Proteasome subunit alpha type (psma6a), Danio rerio

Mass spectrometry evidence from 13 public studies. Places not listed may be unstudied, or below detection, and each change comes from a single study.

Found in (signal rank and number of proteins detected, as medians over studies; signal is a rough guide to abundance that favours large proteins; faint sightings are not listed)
- PAC2 cells: rank 290 of 6400 (1 study)
- endothelial cells: rank 340 of 2000 (1 study)
- embryo: rank 500 of 3800 (3 studies, 270 to 1000)
- heart atrium: rank 290 of 830 (1 study)
- testis: rank 340 of 1100 (1 study)
- larval trunk: rank 850 of 5700 (1 study)
- liver: rank 1300 of 5200 (1 study)
- heart: rank 690 of 1200 (1 study)
- larva: rank 1700 of 3700 (2 studies, 350 to 3100)
- atrium: rank 2700 of 5300 (1 study)
- ventricle: rank 2700 of 5000 (1 study)